Anionic metabolites of the mouse fetal brain at embryonic day 10.5, negative-ion HILIC LC-MS

Brains were dissected from mouse fetuses at embryonic day 10.5, carried by wild-type dams with normal blood glucose. Each dam had been fasted overnight and then infused with 13C-labelled glucose for three hours before collection. Methanol extracts were analysed by HILIC chromatography with negative-ion mass spectrometry, which captures organic acids, sugar phosphates, nucleotides and other anions.

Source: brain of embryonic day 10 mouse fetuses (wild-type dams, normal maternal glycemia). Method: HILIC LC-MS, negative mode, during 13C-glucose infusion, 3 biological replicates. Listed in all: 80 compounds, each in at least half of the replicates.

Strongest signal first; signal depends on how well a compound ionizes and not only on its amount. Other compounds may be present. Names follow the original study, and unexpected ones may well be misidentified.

1. Lactic acid
2. Taurine
3. Glutamic acid
4. Malic acid
5. Aspartic acid
6. Phosphate
7. Glutamine
8. Ascorbic acid
9. Glutathione
10. Phosphoethanolamine
11. 2-Oxoglutaric acid
12. Citric acid or Isocitric acid
13. UDP-N-acetylglucosamine
14. ATP
15. 2-Hydroxyglutaric acid
16. Oleic acid
17. Phosphocreatine
18. Glutathione disulfide
19. cis-Aconitic acid
20. Lauric acid
21. Tyrosine
22. Quinolinic acid
23. Fumaric acid
24. N-Acetylglutamic acid
25. UTP
26. Succinic acid
27. ADP
28. Glycerol 3-phosphate
29. Carbamoylaspartic acid
30. AMP
31. Tryptophan
32. Pyruvic acid
33. Arachidic acid
34. Uric acid
35. Xylonic acid
36. CDP-ethanolamine
37. Glucose 6-phosphate
38. Hypotaurine
39. UDP
40. Histidine
41. Fructose 1-phosphate
42. UMP
43. UDP-glucuronic acid
44. CTP
45. Phosphoglyceric acid
46. N-Acetylglucosamine phosphate
47. dTMP
48. Phosphoenolpyruvic acid
49. Sedoheptulose 7-phosphate
50. GMP
51. Glycineamide ribonucleotide
52. Sorbitol
53. GTP
54. GDP
55. Fructose
56. Xylulose
57. Dihydroorotic acid
58. Cytidine
59. Dihydroxyacetone phosphate
60. Fructose 1,6-bisphosphate
61. S-(2-Succinyl)cysteine
62. CMP
63. Argininosuccinic acid
64. Pentose phosphate
65. CDP
66. NADPH
67. S-Adenosylhomocysteine
68. CAIR
69. IMP
70. NADH
71. S-(1,2-Dicarboxyethyl)glutathione
72. Guanosine
73. Phosphoserine
74. CoA
75. dATP
76. dAMP
77. dCTP
78. Acetyl-CoA
79. 6-Phosphogluconic acid
80. XMP

Lactate, taurine and glutamate are among the strongest signals, and tricarboxylic acid cycle intermediates such as malate, citrate and 2-oxoglutarate are well represented. This fits an active glycolytic and mitochondrial metabolism in the growing brain. Nucleotide triphosphates and redox cofactors are labile, so their levels depend on how quickly the tissue was handled.